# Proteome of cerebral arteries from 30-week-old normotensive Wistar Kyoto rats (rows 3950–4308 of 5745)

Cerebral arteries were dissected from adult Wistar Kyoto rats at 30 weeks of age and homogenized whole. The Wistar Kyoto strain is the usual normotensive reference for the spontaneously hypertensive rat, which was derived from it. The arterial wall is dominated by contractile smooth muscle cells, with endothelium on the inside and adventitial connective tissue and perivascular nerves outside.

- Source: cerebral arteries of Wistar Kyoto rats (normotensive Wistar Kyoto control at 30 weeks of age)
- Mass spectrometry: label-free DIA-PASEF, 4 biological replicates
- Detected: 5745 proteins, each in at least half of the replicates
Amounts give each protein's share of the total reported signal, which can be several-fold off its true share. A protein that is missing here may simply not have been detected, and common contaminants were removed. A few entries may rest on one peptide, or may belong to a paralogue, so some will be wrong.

| gene name | protein name | amount (ppm) | seen in |
| --- | --- | --- | --- |
| Sulf1 | Extracellular sulfatase Sulf-1 | 29 | 4/4 |
| Atrx | Transcriptional regulator ATRX | 29 | 4/4 |
| Tnik |  | 29 | 4/4 |
| Wdr44 | WD repeat-containing protein 44 | 29 | 4/4 |
| Dlg3 | Disks large homolog 3 | 29 | 4/4 |
| Gdap1 |  | 29 | 4/4 |
| Pxylp1 | 2-phosphoxylose phosphatase 1 | 29 | 4/4 |
| Pdzd11 |  | 29 | 4/4 |
| Cntnap1 | Contactin-associated protein 1 | 29 | 4/4 |
| Plcd3 |  | 29 | 4/4 |
| Mrps35 |  | 29 | 4/4 |
| Cyb5r2 | NADH-cytochrome b5 reductase 2 | 29 | 4/4 |
| Rpl18a | Large ribosomal subunit protein eL20 | 29 | 4/4 |
| Vps26c |  | 29 | 4/4 |
| Farp2 |  | 29 | 4/4 |
| Fgfr1 | Fibroblast growth factor receptor 1 | 29 | 4/4 |
| Septin3 | Neuronal-specific septin-3 | 29 | 4/4 |
| Slc9a2 | Sodium/hydrogen exchanger 2 | 29 | 4/4 |
| Abi3bp |  | 29 | 4/4 |
| S100a9 | Protein S100-A9 | 29 | 4/4 |
| Rbm4b | RNA-binding protein 4B | 29 | 4/4 |
| Txnrd3 |  | 29 | 4/4 |
| Dnajc1 |  | 29 | 4/4 |
| Casp12 | Caspase-12 | 29 | 4/4 |
| Ltbp3 |  | 29 | 4/4 |
| Ddx42 |  | 29 | 4/4 |
| Gys1 | Glycogen [starch] synthase, muscle | 29 | 4/4 |
| Tbc1d2b |  | 29 | 3/4 |
| Akr1e2 | 1,5-anhydro-D-fructose reductase | 29 | 4/4 |
| Scoc | Short coiled-coil protein | 29 | 4/4 |
| Maea | E3 ubiquitin-protein transferase MAEA | 29 | 4/4 |
| Nap1l1 | Nucleosome assembly protein 1-like 1 | 29 | 4/4 |
| Abraxas2 |  | 29 | 4/4 |
| Cc2d1b | Coiled-coil and C2 domain-containing protein 1B | 29 | 4/4 |
| Irf2bp1 |  | 29 | 4/4 |
| Ctdnep1 | CTD nuclear envelope phosphatase 1 | 29 | 4/4 |
| Tor1b |  | 29 | 4/4 |
| Spns1 | Protein spinster homolog 1 | 29 | 4/4 |
| Snap23 | Synaptosomal-associated protein 23 | 29 | 4/4 |
| Adam9 |  | 29 | 4/4 |
| Tet1 |  | 29 | 3/4 |
| Srsf10 |  | 29 | 4/4 |
| Gmppb |  | 29 | 4/4 |
| Dab2ip | Disabled homolog 2-interacting protein | 29 | 4/4 |
| Mrps28 |  | 29 | 4/4 |
| Apoa2 | Apolipoprotein A-II | 29 | 4/4 |
| Gab1 |  | 29 | 4/4 |
| Bcar1 | Breast cancer anti-estrogen resistance protein 1 | 29 | 4/4 |
| Gls2 | Glutaminase liver isoform, mitochondrial | 28 | 3/4 |
| Lrp1b |  | 28 | 4/4 |
| Eloa | Elongin-A | 28 | 4/4 |
| Rab43 | Ras-related protein Rab-43 | 28 | 4/4 |
| Efnb2 |  | 28 | 4/4 |
| Golm1 |  | 28 | 4/4 |
| Smarca5 |  | 28 | 4/4 |
| Arsa |  | 28 | 4/4 |
| Gtf3c3 |  | 28 | 4/4 |
| Zdhhc17 | Palmitoyltransferase ZDHHC17 | 28 | 4/4 |
| Frk | Tyrosine-protein kinase FRK | 28 | 4/4 |
| Epn1 | Epsin-1 | 28 | 4/4 |
| Mtr | Methionine synthase | 28 | 4/4 |
| Fah | Fumarylacetoacetase | 28 | 4/4 |
| Serping1 | Plasma protease C1 inhibitor | 28 | 4/4 |
| Oas1k |  | 28 | 4/4 |
| Otud6b |  | 28 | 4/4 |
| C2cd2l |  | 28 | 4/4 |
| Rab6b |  | 28 | 4/4 |
| Clstn1 | Calsyntenin-1 | 28 | 4/4 |
| Abcc9 | ATP-binding cassette sub-family C member 9 | 28 | 3/4 |
| Irag2 |  | 28 | 4/4 |
| ENSRNOG00000064147 | Histidine--tRNA ligase, cytoplasmic | 28 | 4/4 |
| Mtres1 |  | 28 | 4/4 |
| Snx15 | Sorting nexin-15 | 28 | 4/4 |
| Arf2 | ADP-ribosylation factor 2 | 28 | 4/4 |
| Bace1 | Beta-secretase 1 | 28 | 3/4 |
| Limch1 |  | 28 | 4/4 |
| Nup153 | Nuclear pore complex protein Nup153 | 28 | 4/4 |
| Sult4a1 | Sulfotransferase 4A1 | 28 | 4/4 |
| Fbxo4 |  | 28 | 4/4 |
| Ppfia1 |  | 28 | 4/4 |
| Rida | 2-iminobutanoate/2-iminopropanoate deaminase | 28 | 4/4 |
| Atg16l1 |  | 28 | 4/4 |
| Mcmbp | Mini-chromosome maintenance complex-binding protein | 28 | 4/4 |
| Tor1aip2 | Torsin-1A-interacting protein 2 | 28 | 4/4 |
| Ints5 |  | 28 | 4/4 |
| Smchd1 |  | 28 | 4/4 |
| Pde1b | Dual specificity calcium/calmodulin-dependent 3',5'-cyclic nucleotide phosphodiesterase 1B | 28 | 4/4 |
| Hcls1 |  | 28 | 4/4 |
| Rars2 |  | 28 | 4/4 |
| Ubxn6 |  | 28 | 4/4 |
| Dlc1 | Rho GTPase-activating protein 7 | 28 | 4/4 |
| Amdhd2 | N-acetylglucosamine-6-phosphate deacetylase | 28 | 4/4 |
| Vipas39 | Spermatogenesis-defective protein 39 homolog | 28 | 4/4 |
| Ripor2 | Rho family-interacting cell polarization regulator 2 | 28 | 2/4 |
| Ppfibp2 |  | 28 | 4/4 |
| Ccdc50 | Coiled-coil domain-containing protein 50 | 28 | 4/4 |
| Cert1 |  | 28 | 4/4 |
| Dsp | Desmoplakin | 28 | 4/4 |
| Gale | UDP-glucose 4-epimerase | 28 | 4/4 |
| Map4k5 |  | 28 | 4/4 |
| Rnf213 |  | 28 | 4/4 |
| Naa38 |  | 28 | 4/4 |
| Tbc1d23 |  | 27 | 4/4 |
| Tubgcp2 |  | 27 | 4/4 |
| Mrpl38 | Large ribosomal subunit protein mL38 | 27 | 4/4 |
| Mtus1 | Microtubule-associated tumor suppressor 1 homolog | 27 | 4/4 |
| Alg11 |  | 27 | 4/4 |
| Nbea |  | 27 | 4/4 |
| Smim26 |  | 27 | 4/4 |
| Gan |  | 27 | 4/4 |
| Klhdc4 |  | 27 | 4/4 |
| Tpmt | Thiopurine S-methyltransferase | 27 | 4/4 |
| Uba7 |  | 27 | 4/4 |
| Man1b1 | Endoplasmic reticulum mannosyl-oligosaccharide 1,2-alpha-mannosidase | 27 | 4/4 |
| Larp7 | La-related protein 7 | 27 | 4/4 |
| Rnf214 |  | 27 | 4/4 |
| Gsk3b | Glycogen synthase kinase-3 beta | 27 | 4/4 |
| Pkd2 |  | 27 | 4/4 |
| Slc25a44 |  | 27 | 4/4 |
| Tprkb | EKC/KEOPS complex subunit Tprkb | 27 | 4/4 |
| Arpp19 | cAMP-regulated phosphoprotein 19 | 27 | 4/4 |
| Rmc1 |  | 27 | 4/4 |
| Irf3 |  | 27 | 4/4 |
| Lsm3 |  | 27 | 4/4 |
| Robo2 |  | 27 | 4/4 |
| Dlg4 | Disks large homolog 4 | 27 | 4/4 |
| Tlr3 |  | 27 | 4/4 |
| Dkk2 |  | 27 | 4/4 |
| Ndufaf5 | Arginine-hydroxylase NDUFAF5, mitochondrial | 27 | 4/4 |
| Rufy3 | Protein RUFY3 | 27 | 4/4 |
| Pals1 | Protein PALS1 | 27 | 4/4 |
| Cttnbp2 | Cortactin-binding protein 2 | 27 | 4/4 |
| Rftn2 |  | 27 | 4/4 |
| Rbak |  | 27 | 4/4 |
| AC109542.1 |  | 27 | 4/4 |
| Zzef1 |  | 27 | 4/4 |
| Brox | BRO1 domain-containing protein BROX | 27 | 4/4 |
| Plekha2 |  | 27 | 4/4 |
| Apba1 | Amyloid-beta A4 precursor protein-binding family A member 1 | 27 | 4/4 |
| Gjb6 |  | 27 | 4/4 |
| Pip4p1 | Type 1 phosphatidylinositol 4,5-bisphosphate 4-phosphatase | 27 | 4/4 |
| Ccdc141 | Coiled-coil domain-containing protein 141 | 27 | 4/4 |
| Pm20d1 |  | 27 | 4/4 |
| Naa25 | N-alpha-acetyltransferase 25, NatB auxiliary subunit | 27 | 4/4 |
| Tmem35a | Novel acetylcholine receptor chaperone | 27 | 4/4 |
| Inpp5f |  | 27 | 4/4 |
| Wdr47 |  | 27 | 3/4 |
| Mrpl22 | Large ribosomal subunit protein uL22m | 27 | 4/4 |
| Aamdc |  | 27 | 4/4 |
| Camlg | Guided entry of tail-anchored proteins factor CAMLG | 27 | 4/4 |
| Zdhhc20 |  | 27 | 4/4 |
| Cherp |  | 27 | 4/4 |
| Arhgap6 |  | 27 | 4/4 |
| Sephs1 |  | 27 | 4/4 |
| Tsen15 |  | 27 | 4/4 |
| Ndufaf7 | Protein arginine methyltransferase NDUFAF7, mitochondrial | 27 | 4/4 |
| Htatsf1 |  | 27 | 4/4 |
| Chst14 |  | 27 | 4/4 |
| Heatr5b |  | 27 | 4/4 |
| Phf6 |  | 27 | 4/4 |
| Zyg11b |  | 27 | 4/4 |
| Rhbdf1 | Inactive rhomboid protein 1 | 27 | 4/4 |
| Itgbl1 | Integrin beta-like protein 1 | 26 | 4/4 |
| Lurap1 | Leucine rich adaptor protein 1 | 26 | 3/4 |
| Sync |  | 26 | 4/4 |
| Cpsf2 |  | 26 | 4/4 |
| Ncstn | Nicastrin | 26 | 4/4 |
| Ighm |  | 26 | 4/4 |
| Paox |  | 26 | 4/4 |
| Pisd | Phosphatidylserine decarboxylase proenzyme, mitochondrial | 26 | 4/4 |
| Anapc1 |  | 26 | 4/4 |
| Igbp1 | Immunoglobulin-binding protein 1 | 26 | 4/4 |
| Dusp23 |  | 26 | 4/4 |
| Thoc2 |  | 26 | 4/4 |
| Rassf2 | Ras association domain-containing protein 2 | 26 | 4/4 |
| Ggps1 | Geranylgeranyl pyrophosphate synthase | 26 | 4/4 |
| Tkfc | Triokinase/FMN cyclase | 26 | 4/4 |
| Aspscr1 |  | 26 | 4/4 |
| Cc2d2a |  | 26 | 4/4 |
| Stx1a | Syntaxin-1A | 26 | 4/4 |
| Phf1 |  | 26 | 4/4 |
| Prpsap1 | Phosphoribosyl pyrophosphate synthase-associated protein 1 | 26 | 4/4 |
| Mios |  | 26 | 4/4 |
| Rad21 |  | 26 | 4/4 |
| Ube2f | NEDD8-conjugating enzyme UBE2F | 26 | 4/4 |
| Mtmr12 | Myotubularin-related protein 12 | 26 | 4/4 |
| Shfl | Shiftless antiviral inhibitor of ribosomal frameshifting protein homolog | 26 | 4/4 |
| Pus7 |  | 26 | 4/4 |
| Rabgap1l |  | 26 | 4/4 |
| Zmiz1 |  | 26 | 3/4 |
| Sharpin | Sharpin | 26 | 4/4 |
| Galns | N-acetylgalactosamine-6-sulfatase | 26 | 4/4 |
| Slc47a1 | Multidrug and toxin extrusion protein 1 | 26 | 4/4 |
| Arl15 |  | 26 | 4/4 |
| Prepl | Prolyl endopeptidase-like | 26 | 4/4 |
| Dmtn |  | 26 | 4/4 |
| Ppp1cc | Serine/threonine-protein phosphatase PP1-gamma catalytic subunit | 26 | 4/4 |
| Pkia | cAMP-dependent protein kinase inhibitor alpha | 26 | 4/4 |
| Cdadc1 |  | 26 | 4/4 |
| Stk25 |  | 26 | 4/4 |
| Eef1a2 | Elongation factor 1-alpha 2 | 26 | 4/4 |
| Efemp1 | EGF-containing fibulin-like extracellular matrix protein 1 | 26 | 4/4 |
| Kank3 |  | 26 | 4/4 |
| Ldlrad3 |  | 26 | 4/4 |
| Lamtor1 | Ragulator complex protein LAMTOR1 | 26 | 4/4 |
| Mrpl13 |  | 26 | 4/4 |
| Atg7 | Ubiquitin-like modifier-activating enzyme ATG7 | 26 | 4/4 |
| Vamp2 | Vesicle-associated membrane protein 2 | 26 | 4/4 |
| Chd3 |  | 26 | 4/4 |
| Commd1 |  | 26 | 4/4 |
| Zfyve21 | Zinc finger FYVE domain-containing protein 21 | 26 | 4/4 |
| Pex16 |  | 26 | 4/4 |
| Bsn | Protein bassoon | 26 | 4/4 |
| Fas | Tumor necrosis factor receptor superfamily member 6 | 26 | 4/4 |
| Srgap2 | SLIT-ROBO Rho GTPase-activating protein 2 | 26 | 4/4 |
| Lars2 |  | 26 | 4/4 |
| Gtf3c5 |  | 25 | 4/4 |
| Msrb1 | Methionine-R-sulfoxide reductase B1 | 25 | 4/4 |
| Cdkn2aip | CDKN2A-interacting protein | 25 | 4/4 |
| Pex1 |  | 25 | 4/4 |
| Clcn2 | Chloride channel protein 2 | 25 | 4/4 |
| Ltn1 |  | 25 | 4/4 |
| Vasn |  | 25 | 4/4 |
| Ptpn6 | Tyrosine-protein phosphatase non-receptor type 6 | 25 | 4/4 |
| Amfr |  | 25 | 4/4 |
| Hgsnat |  | 25 | 4/4 |
| Vrk1 |  | 25 | 4/4 |
| Akap1 | A-kinase anchor protein 1, mitochondrial | 25 | 4/4 |
| Rab3c | Ras-related protein Rab-3C | 25 | 4/4 |
| Dnajb2 |  | 25 | 4/4 |
| Zfp512 |  | 25 | 4/4 |
| Ptprz1 | Receptor-type tyrosine-protein phosphatase zeta | 25 | 4/4 |
| Cenpv |  | 25 | 4/4 |
| Entpd5 | Ectonucleoside triphosphate diphosphohydrolase 5 | 25 | 4/4 |
| Cops7b |  | 25 | 4/4 |
| Bcl2 | Apoptosis regulator Bcl-2 | 25 | 4/4 |
| Mapkapk5 |  | 25 | 4/4 |
| Elovl5 | Very long chain fatty acid elongase 5 | 25 | 4/4 |
| Itm2a |  | 25 | 4/4 |
| Abcd1 | ATP-binding cassette sub-family D member 1 | 25 | 4/4 |
| C4bpa | C4b-binding protein alpha chain | 25 | 4/4 |
| Cfap298 | Cilia- and flagella-associated protein 298 | 25 | 4/4 |
| Coa7 |  | 25 | 4/4 |
| Rbm26 |  | 25 | 4/4 |
| Abl1 |  | 25 | 4/4 |
| Rasa4 |  | 25 | 4/4 |
| Mrpl28 |  | 25 | 4/4 |
| Cd302 | CD302 antigen | 25 | 4/4 |
| AABR07001902.1 |  | 25 | 3/4 |
| Trim2 | Tripartite motif-containing protein 2 | 25 | 4/4 |
| Pnkp |  | 25 | 4/4 |
| Capn8 | Calpain-8 | 25 | 3/4 |
| Sin3a |  | 25 | 4/4 |
| Arhgap24 | Rho GTPase-activating protein 24 | 25 | 4/4 |
| Acbd6 | Acyl-CoA-binding domain-containing protein 6 | 25 | 4/4 |
| Rpap2 | RNA polymerase II subunit B1 CTD phosphatase Rpap2 | 25 | 4/4 |
| Cetn2 |  | 25 | 4/4 |
| B4galt4 | Beta-1,4-galactosyltransferase 4 | 25 | 4/4 |
| Abcc1 | Multidrug resistance-associated protein 1 | 25 | 4/4 |
| Uprt |  | 25 | 4/4 |
| Gcc2 | GRIP and coiled-coil domain-containing protein 2 | 25 | 4/4 |
| Cd276 | CD276 antigen | 25 | 4/4 |
| Prrc2a | Protein PRRC2A | 25 | 4/4 |
| Plxna2 |  | 25 | 4/4 |
| Pnpla8 | Calcium-independent phospholipase A2-gamma | 25 | 4/4 |
| Casp3 | Caspase-3 | 25 | 4/4 |
| Slc24a3 | Sodium/potassium/calcium exchanger 3 | 25 | 3/4 |
| Drg1 |  | 25 | 4/4 |
| Arhgap29 | Rho GTPase-activating protein 29 | 25 | 4/4 |
| Hs2st1 |  | 25 | 4/4 |
| Sptlc2 | Serine palmitoyltransferase 2 | 25 | 4/4 |
| M6pr | Cation-dependent mannose-6-phosphate receptor | 25 | 4/4 |
| Dpm3 |  | 25 | 4/4 |
| Cndp1 | Beta-Ala-His dipeptidase | 25 | 4/4 |
| LOC103693281 | Activated RNA polymerase II transcriptional coactivator p15 | 25 | 4/4 |
| Psme4 |  | 25 | 4/4 |
| Ston1 |  | 25 | 4/4 |
| Cers1 |  | 25 | 4/4 |
| Rassf3 |  | 25 | 3/4 |
| Rnf121 |  | 25 | 4/4 |
| Anapc2 |  | 25 | 4/4 |
| Zc3h18 | Zinc finger CCCH domain-containing protein 18 | 25 | 4/4 |
| Enpp6 | Glycerophosphocholine cholinephosphodiesterase ENPP6 | 25 | 4/4 |
| Fastkd2 | FAST kinase domain-containing protein 2, mitochondrial | 25 | 4/4 |
| Kidins220 | Kinase D-interacting substrate of 220 kDa | 25 | 4/4 |
| Nutf2 | Nuclear transport factor 2 | 25 | 4/4 |
| Fut11 | GDP-fucose protein O-fucosyltransferase 4 | 25 | 4/4 |
| Pmvk |  | 25 | 4/4 |
| Micu3 | Calcium uptake protein 3, mitochondrial | 25 | 4/4 |
| Magi1 | Membrane-associated guanylate kinase, WW and PDZ domain-containing protein 1 | 25 | 4/4 |
| Ror1 |  | 25 | 4/4 |
| Chm | Rab proteins geranylgeranyltransferase component A 1 | 25 | 4/4 |
| Adissp | Adipose-secreted signaling protein | 25 | 4/4 |
| Tmem254 | Transmembrane protein 254 | 25 | 4/4 |
| Them6 | Protein THEM6 | 24 | 4/4 |
| Sil1 | Nucleotide exchange factor SIL1 | 24 | 4/4 |
| Mbnl2 | Muscleblind-like protein 2 | 24 | 4/4 |
| Sphk2 |  | 24 | 4/4 |
| Bche |  | 24 | 4/4 |
| Timp3 | Metalloproteinase inhibitor 3 | 24 | 4/4 |
| Rab27b | Ras-related protein Rab-27B | 24 | 4/4 |
| Pon1 | Serum paraoxonase/arylesterase 1 | 24 | 4/4 |
| Mov10 |  | 24 | 4/4 |
| Timm17a | Mitochondrial import inner membrane translocase subunit Tim17-A | 24 | 4/4 |
| Exosc1 |  | 24 | 4/4 |
| Mycbp |  | 24 | 4/4 |
| Rpl7 | Large ribosomal subunit protein uL30 | 24 | 3/4 |
| Stk11 | Serine/threonine-protein kinase STK11 | 24 | 4/4 |
| Wdr13 |  | 24 | 4/4 |
| RT1-M3-1 |  | 24 | 4/4 |
| Lrrc1 |  | 24 | 4/4 |
| Ubl5 |  | 24 | 4/4 |
| Lyrm7 | Complex III assembly factor LYRM7 | 24 | 4/4 |
| Scai |  | 24 | 4/4 |
| Cox15 |  | 24 | 4/4 |
| Slc7a3 | Cationic amino acid transporter 3 | 24 | 4/4 |
| Itprid2 |  | 24 | 4/4 |
| Fndc3a |  | 24 | 4/4 |
| Uckl1 |  | 24 | 4/4 |
| Cdc16 |  | 24 | 4/4 |
| Mrpl16 | Large ribosomal subunit protein uL16m | 24 | 4/4 |
| Adck5 |  | 24 | 4/4 |
| Pgap1 | GPI inositol-deacylase | 24 | 4/4 |
| Yes1 | Tyrosine-protein kinase Yes | 24 | 4/4 |
| Loxl1 |  | 24 | 4/4 |
| Dnmbp | Dynamin-binding protein | 24 | 4/4 |
| Gprasp1 | G-protein coupled receptor-associated sorting protein 1 | 24 | 3/4 |
| Coq10b | Coenzyme Q-binding protein COQ10 homolog B, mitochondrial | 24 | 4/4 |
| Rwdd4 | RWD domain-containing protein 4 | 24 | 4/4 |
| Wdr45 | WD repeat domain phosphoinositide-interacting protein 4 | 24 | 4/4 |
| Fzd7 |  | 24 | 4/4 |
| Akap11 | A-kinase anchor protein 11 | 24 | 3/4 |
| Akap5 | A-kinase anchor protein 5 | 24 | 3/4 |
| Leng9 |  | 24 | 4/4 |
| Get4 |  | 24 | 4/4 |
| Acsl4 | Long-chain-fatty-acid--CoA ligase 4 | 24 | 4/4 |
| Mrpl19 |  | 24 | 4/4 |
| Adgre1 | Adhesion G protein-coupled receptor E2 | 24 | 4/4 |
| Erlin1 |  | 24 | 4/4 |
| Orai1 | Calcium release-activated calcium channel protein 1 | 24 | 4/4 |
| Erh |  | 24 | 4/4 |
| Tyw3 |  | 24 | 4/4 |
| Igf1r | Insulin-like growth factor 1 receptor | 24 | 4/4 |
| Stam2 | Signal transducing adapter molecule 2 | 24 | 4/4 |
| Ccn2 | CCN family member 2 | 24 | 4/4 |
| Bcan | Brevican core protein | 24 | 4/4 |
| Polb | DNA polymerase beta | 24 | 4/4 |
| Uap1 |  | 24 | 4/4 |
| Mtco3 |  | 24 | 4/4 |
| Tmem156 | Transmembrane protein 156 | 24 | 4/4 |
| Tacc1 |  | 24 | 4/4 |
| Kcnab2 | Voltage-gated potassium channel subunit beta-2 | 24 | 4/4 |
| Eif3m |  | 24 | 4/4 |
| Zfx |  | 24 | 3/4 |
| Ap1s1 |  | 24 | 4/4 |
| Fermt3 |  | 24 | 4/4 |
| Exosc7 |  | 24 | 4/4 |
| Nrbp1 |  | 23 | 4/4 |
| Rnf126 |  | 23 | 4/4 |